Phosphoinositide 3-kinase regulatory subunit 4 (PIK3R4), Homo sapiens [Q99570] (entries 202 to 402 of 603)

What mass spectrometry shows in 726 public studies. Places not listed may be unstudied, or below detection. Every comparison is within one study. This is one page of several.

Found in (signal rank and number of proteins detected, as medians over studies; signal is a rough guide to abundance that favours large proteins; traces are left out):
• naive pluripotent stem cells: #2200 of 4300 (1 study)
• entorhinal cortex: #2300 of 4800 (1 study)
• renal proximal tubular epithelial cells (Homo sapiens with BK polyomavirus): #2900 of 7500 (1 study)
• THP-1 cells (Homo sapiens with Semliki Forest virus): #2400 of 4900 (1 study)
• pluripotent stem cells: #2500 of 5600 (1 study)
• CD34+ hematopoietic stem/progenitor cells: #2800 of 7000 (1 study)
• T2 cells: #2300 of 4700 (1 study)
• BLM cells: #3000 of 7700 (1 study)
• U937 cells: #2600 of 5800 (5 studies, 1900 to 3000)
• MDA-MB-231 cells: #2600 of 5900 (19 studies, middle half 2400 to 3400)
• DLD-1 cells: #3200 of 8900 (3 studies, 3000 to 4500)
• UT-7 cells: #2600 of 5900 (1 study)
• fibroblasts (Homo sapiens with human cytomegalovirus): #2800 of 6600 (1 study)
• MOLT-4 cells: #2500 of 5600 (2 studies, 2400 to 2700)
• N/TERT keratinocytes: #2300 of 4700 (1 study)
• SUM159PT cells: #2600 of 5600 (5 studies, 510 to 3500)
• bone marrow mesenchymal stem cells: #2900 of 7100 (1 study)
• SaOS-2 cells: #2900 of 7000 (1 study)
• umbilical vein endothelial cells: #2600 of 5900 (3 studies, 270 to 2700)
• NB1 cells: #3200 of 8300 (2 studies, 2600 to 3700)
• limbal epithelial stem cells: #2200 of 4100 (1 study)
• tumor pericytes: #2600 of 5600 (1 study)
• UM-UC-3 cells: #2200 of 4100 (2 studies, 1300 to 3100)
• MOLM-13 cells: #2700 of 5800 (3 studies, 2300 to 2700)
• Huh7 cells: #3000 of 7500 (8 studies, middle half 2300 to 4600)
• giant cell tumor of bone cells: #2900 of 7000 (1 study)
• NCI-H1568 cells: #2900 of 7200 (1 study)
• U2OS cells: #2900 of 6700 (11 studies, middle half 1900 to 3600)
• KG-1 cells: #2700 of 6000 (1 study)
• SKOV3-IP1 cells: #2800 of 6300 (1 study)
• renal proximal tubular epithelial cells: #3000 of 7500 (1 study)
• HFF-1 cells (Homo sapiens with Human betaherpesvirus 5): #2500 of 5100 (1 study)
• iPSC-derived endothelial cells: #2900 of 6700 (1 study)
• CD4+CCR6+ T cells: #2500 of 5000 (1 study)
• Panc-1 cells: #2800 of 6600 (5 studies, 2400 to 4000)
• testis: #2700 of 5700 (1 study)
• KM12L4a cells: #2600 of 5600 (1 study)
• SKM-1 cells: #2700 of 6000 (1 study)
• bronchial epithelial cells (Homo sapiens with Severe acute respiratory syndrome coronavirus 2): #2600 of 5400 (1 study)
• BJ-5ta cells: #2800 of 6400 (1 study)
• NIH:OVCAR-3 cells: #2500 of 4900 (1 study)
• glioblastoma cells: #3000 of 7200 (3 studies, 2100 to 3200)
• bronchial epithelial cells (Homo sapiens with Severe acute respiratory syndrome-related coronavirus): #2600 of 5400 (1 study)
• blood neutrophils: #2300 of 4100 (5 studies, 1700 to 2600)
• Calu-3 cells: #3000 of 7400 (2 studies, 2700 to 3400)
• dermal lymphatic endothelial cells: #2400 of 4600 (1 study)
• hippocampus: #2500 of 5000 (2 studies, 2200 to 2900)
• T cells: #2400 of 4400 (3 studies, 2200 to 3200)
• premotor cortex: #2200 of 3700 (1 study)
• OV231 cells: #3000 of 7200 (1 study)
• SEM cells: #3200 of 8100 (1 study)
• PC-3 and PC-3M cells: #1800 of 2600 (1 study)
• A549 cells (Homo sapiens with Human adenovirus C serotype 5): #2700 of 5600 (1 study)
• bronchial epithelial cells: #2600 of 5500 (1 study)
• enteroids: #2800 of 6300 (1 study)
• pancreatic duct-like organoids: #2500 of 5000 (2 studies, 1700 to 3300)
• brain microvascular endothelial cells: #2500 of 4900 (5 studies, 2300 to 4100)
• OV81.2 cells: #3000 of 7200 (1 study)
• iPSC-derived macrophages: #3100 of 7200 (2 studies, 2700 to 3400)
• ChiPS4 cells: #2200 of 3900 (1 study)
• KG-1a cells: #2800 of 6000 (1 study)
• AML cells: #2800 of 6000 (3 studies, 2400 to 3700)
• fibroblasts (Homo sapiens with Human betaherpesvirus 5): #3000 of 6900 (1 study)
• CD3+ T cells: #2000 of 3100 (1 study)
• bone marrow mesenchymal stromal cells: #2800 of 5800 (1 study)
• A673 cells: #2800 of 5900 (2 studies, 2400 to 3200)
• medulloblastoma tumor: #3300 of 8300 (1 study)
• LM3 cells: #2600 of 5300 (1 study)
• pancreatic stellate cells: #2400 of 4200 (1 study)
• MCF-7 cells: #3200 of 7600 (12 studies, middle half 2700 to 3900)
• 2-cell embryo: #2800 of 6100 (1 study)
• subcutaneous adipose tissue: #2300 of 3900 (3 studies, 1100 to 3700)
• monocytes: #2100 of 3400 (2 studies, 1600 to 2600)
• MD55A3 cells: #3200 of 7700 (1 study)
• HEK293 cells: #3100 of 7000 (30 studies, middle half 2200 to 3800)
• hepatic stellate cells: #2900 of 6400 (1 study)
• bone marrow plasma cells: #2600 of 4900 (2 studies)
• regulatory T cells: #2000 of 3100 (1 study)
• iPSC-derived myoblasts: #2800 of 5700 (1 study)
• ERα-CALUX cells: #2500 of 4700 (1 study)
• myocardium: #2800 of 6000 (1 study)
• Ramos cells: #2700 of 5500 (4 studies, 1800 to 3600)
• HUVEC-CS cells: #2800 of 5900 (1 study)
• RS4;11 cells: #2800 of 5800 (1 study)
• monocyte-derived macrophages: #2800 of 5800 (3 studies, 2000 to 3500)
• skin organoid epidermis: #3100 of 7100 (1 study)
• KGN cells: #2400 of 4100 (1 study)
• SK-MEL-147 cells: #3300 of 8000 (1 study)
• midbrain organoids: #3000 of 6300 (1 study)
• cultured adipocytes: #2900 of 6000 (1 study)
• EA.hy926 cells: #3300 of 7900 (2 studies, 2900 to 3700)
• lung microvascular endothelial cells: #2500 of 4600 (1 study)
• breast tumor: #2600 of 4900 (3 studies, 2400 to 3300)
• HFFF-TERT fibroblasts (Homo sapiens with Vaccinia virus): #3100 of 6900 (2 studies, 2400 to 3800)
• iPSC-derived cardiac cells: #3100 of 6800 (1 study)
• HT-29 cells: #3400 of 8300 (4 studies, 2400 to 3500)
• colon cancer cells: #3000 of 6100 (1 study)
• kidney tubulointerstitium: #3100 of 6800 (1 study)
• synovial fibroblasts: #2900 of 6000 (1 study)
• DAOY cells: #2900 of 5900 (2 studies)
• iPSC-derived astrocytes: #3100 of 6800 (3 studies, 3000 to 3700)
• PEER cells: #2200 of 3400 (1 study)
• HFF-1 cells: #3200 of 7200 (2 studies, 2400 to 4000)
• Expi293F cells: #2200 of 3400 (1 study)
• NCI-H1975 cells: #3400 of 7900 (1 study)
• HFFF-TERT fibroblasts: #3200 of 6900 (2 studies, 2500 to 3900)
• platelets: #2300 of 3500 (3 studies, 2000 to 2500)
• craniopharyngioma: #2300 of 3600 (1 study)
• neutrophils: #2200 of 3200 (3 studies, 320 to 2700)
• A549-ACE2 cells (Homo sapiens with Severe acute respiratory syndrome coronavirus 2): #2900 of 5700 (3 studies, 2600 to 3500)
• QBI-293 cells: #3200 of 7000 (1 study)
• hESC-derived organoids: #3200 of 7200 (1 study)
• osteoblasts: #3200 of 7100 (1 study)
• MCF10A cells: #3300 of 7300 (4 studies, 630 to 4200)
• intermediate monocytes: #2500 of 4100 (1 study)
• HEK293T cells: #3000 of 6300 (30 studies, middle half 2300 to 3600)
• Caco-2 cells: #3000 of 6000 (4 studies, 2100 to 3200)
• RPE1 cells: #2800 of 5100 (2 studies, 2500 to 3000)
• SW1463 cells: #3600 of 8600 (1 study)
• K562 cells: #3100 of 6500 (18 studies, middle half 2400 to 3800)
• blood outgrowth endothelial cells: #3500 of 8300 (1 study)
• Caco-2 cells (Homo sapiens with Severe acute respiratory syndrome coronavirus 2): #3000 of 5900 (2 studies, 2900 to 3100)
• A431 cells: #3500 of 8000 (2 studies)
• brain: #2800 of 5100 (3 studies, 2200 to 3200)
• OPM-2 cells: #3500 of 8100 (1 study)
• ES-2 cells: #2700 of 4800 (1 study)
• HepG2 cells: #3400 of 7700 (13 studies, middle half 2900 to 4100)
• pelvis bone marrow: #2900 of 5500 (1 study)
• CA1 region of hippocampus: #2900 of 5300 (1 study)
• osteosarcoma cells: #3300 of 7100 (1 study)
• germinal vesicle oocytes: #3000 of 6000 (1 study)
• 22Rv1 cells: #2800 of 5100 (3 studies, 2200 to 3500)
• patient-derived tumoroids: #3200 of 6600 (1 study)
• OE33 cells: #2900 of 5500 (1 study)
• skull bone marrow: #2600 of 4300 (1 study)
• A549 cells: #3200 of 6700 (20 studies, middle half 2700 to 4000)
• AsPC-1 cells: #3200 of 6700 (1 study)
• A549 cells (Homo sapiens with Influenza A virus): #3300 of 7100 (4 studies, 2000 to 5500)
• A1847 cells: #2600 of 4400 (1 study)
• CD8+ CAR-T cells: #3200 of 6400 (1 study)
• bronchoalveolar lavage fluid: #2700 of 4600 (1 study)
• OECM-1 cells: #3300 of 6700 (1 study)
• medulloblastoma: #3500 of 7700 (2 studies, 3200 to 3800)
• cerebral organoids: #3300 of 6800 (5 studies, 1900 to 4800)
• HMC3 cells: #3600 of 8100 (2 studies, 2700 to 4500)
• cortical organoids: #2800 of 4900 (3 studies, 2400 to 2900)
• intestinal organoid monolayers (Homo sapiens with microbial community): #3200 of 6300 (1 study)
• ALL-SIL cells: #2300 of 3300 (1 study)
• cardiac endothelial cells: #3700 of 8400 (1 study)
• colon organoids: #3000 of 5400 (2 studies, 1400 to 4500)
• T-REx-293 cells: #3400 of 7100 (2 studies, 2300 to 4500)
• LOUCY cells: #2400 of 3600 (1 study)
• SK-N-BE(2) cells (Homo sapiens with Human alphaherpesvirus 3): #3000 of 5600 (1 study)
• perirhinal cortex: #2800 of 4900 (1 study)
• KM12 cells: #3300 of 6700 (1 study)
• 451Lu cells: #2600 of 4000 (1 study)
• BT-474 cells: #3100 of 5800 (4 studies, 760 to 3900)
• microglia: #3500 of 7200 (1 study)
• keratinocytes: #2800 of 4600 (2 studies, 2400 to 3100)
• OVSAHO cells: #2900 of 5000 (1 study)
• AC16 cells: #3300 of 6500 (2 studies, 3200 to 3300)
• HCT-15 cells: #3100 of 5900 (2 studies, 2000 to 4300)
• carotid atherosclerotic plaque: #2700 of 4400 (1 study)
• cerebral cortex: #3100 of 5600 (3 studies, 2400 to 3300)
• pancreatic tumor: #3700 of 8200 (2 studies, 3000 to 4500)
• gingival fibroblasts (Homo sapiens with Human alphaherpesvirus 1): #3000 of 5200 (1 study)
• VCaP cells: #3300 of 6300 (2 studies, 3000 to 3500)
• astrocytes: #3100 of 5600 (1 study)
• SK-MEL-2 cells: #3300 of 6600 (1 study)
• iPSC-derived dopaminergic neurons: #3900 of 8800 (1 study)
• NT2-D1 cells: #2900 of 4800 (1 study)
• MelJuSo cells: #3400 of 6700 (1 study)
• DU145 cells: #3200 of 6000 (1 study)
• A549-ACE2 cells: #3100 of 5700 (3 studies, 2900 to 3300)
• pancreatic neuroendocrine neoplasm: #3500 of 7000 (1 study)
• lung endothelial cells: #3800 of 8500 (1 study)
• HEL cells: #3100 of 5500 (1 study)
• aortic endothelial cells: #3900 of 8600 (1 study)
• substantia nigra: #3000 of 5000 (2 studies, 2600 to 3400)
• HLE-B3 cells: #2900 of 4600 (1 study)
• BeWo b30 cells: #2700 of 4000 (1 study)
• liver endothelial cells: #3900 of 8400 (1 study)
• ovarian tumor: #3600 of 7300 (3 studies, 3300 to 4300)
• pericytes: #3400 of 6500 (1 study)
• kidney endothelial cells: #3900 of 8500 (1 study)
• coronary artery endothelial cells: #3000 of 4800 (1 study)
• SW1990 cells: #3600 of 7000 (1 study)
• brain endothelial cells: #3900 of 8500 (1 study)
• H460 cells: #3500 of 6500 (1 study)
• PNT1A cells: #3100 of 5300 (1 study)
• LP-1 cells: #3900 of 8100 (1 study)
• A2780 cells: #3700 of 7300 (3 studies, 3000 to 4300)
• frontal cortex: #3200 of 5500 (2 studies, 2000 to 4400)
• metastatic pancreatic ductal adenocarcinoma tumor: #3600 of 7000 (1 study)
• SiHa cells (Homo sapiens with Human papillomavirus type 16): #2700 of 3900 (1 study)
• SNU-387 cells: #3400 of 6300 (2 studies, 3000 to 3900)
• pelvis: #3200 of 5400 (1 study)
• HPNE cells: #3100 of 4900 (1 study)
• H9 embryonic stem cells: #2900 of 4600 (1 study)
• hippocampal graft (Homo sapiens with Mus musculus): #3800 of 7600 (1 study)
• pancreatic islets: #3600 of 6900 (1 study)